Title: STOM – Stomatin in Sus scrofa [A0A287B310]

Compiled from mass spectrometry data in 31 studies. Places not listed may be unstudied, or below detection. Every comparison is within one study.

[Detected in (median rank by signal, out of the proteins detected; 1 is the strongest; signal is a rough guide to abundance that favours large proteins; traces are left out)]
- lung — #140 of 4600 (1 study)
- airway leukocytes — #170 of 2400 (1 study)
- anterior pituitary cells — #300 of 6400 (1 study)
- glomerulus — #160 of 1400 (1 study)
- small intestine submucosa — #170 of 1300 (1 study)
- feces (microbial community with Sus scrofa domesticus) — #64 of 160 (1 study)
- kidney — #340 of 3300 (1 study)
- lung — #490 of 4200 (2 studies, 440 to 540)
- longissimus dorsi muscle — #540 of 5100 (1 study)
- lung upper lobe — #410 of 2900 (1 study)
- liver — #480 of 3700 (2 studies, 440 to 520)
- lung lower lobe — #480 of 3200 (1 study)
- proximal colon — #520 of 3500 (1 study)
- endometrium — #700 of 5100 (1 study)
- cecum — #620 of 3500 (1 study)
- heart — #550 of 2400 (1 study)
- skeletal muscle — #630 of 3000 (1 study)
- blood plasma — #420 of 1000 (1 study)
- heart left ventricle — #910 of 3500 (1 study)
- heart — #580 of 1400 (1 study)
- peripheral blood mononuclear cells — #870 of 2800 (1 study)
- breast — #790 of 2200 (1 study)
- sperm — #720 of 1800 (1 study)
- vocal fold — #700 of 1600 (1 study)
- pancreas — #1400 of 6500 (2 studies, 950 to 1900)
- duodenum — #1100 of 3500 (1 study)
- pancreatic ductal organoids — #1800 of 8300 (1 study)
- fermented sausage (Sus scrofa with Lactococcus lactis) — #1200 of 1900 (1 study)
- granulosa cells — #1900 of 3700 (2 studies, 900 to 2900)
- jejunum — #2200 of 3500 (1 study)
- caudate nucleus — #3500 of 5100 (1 study)

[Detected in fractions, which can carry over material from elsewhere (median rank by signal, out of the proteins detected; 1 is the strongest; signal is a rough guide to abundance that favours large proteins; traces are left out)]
- seminal plasma, extracellular vesicles — #200 of 1700 (1 study)
- gastric parietal cells, tubulovesicles — #290 of 2400 (1 study)
- gastric parietal cells, stimulation-associated vesicles — #330 of 2400 (1 study)
- breast, decellularized extracellular matrix — #290 of 1300 (1 study)

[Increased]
- lung biopsies of anaesthetised Yorkshire pigs | endpoint after lavage and harmful ventilation vs before injury | 3-fold (n=2)

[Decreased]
- longissimus dorsi muscle of large-body Lijiang pigs | 6 months vs 0 months old, large-body Lijiang pigs | 2.3-fold (n=3)

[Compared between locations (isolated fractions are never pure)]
- gastrointestinal mucus of adult pig | jejunum vs proximal colon | 1.9-fold lower (n=3)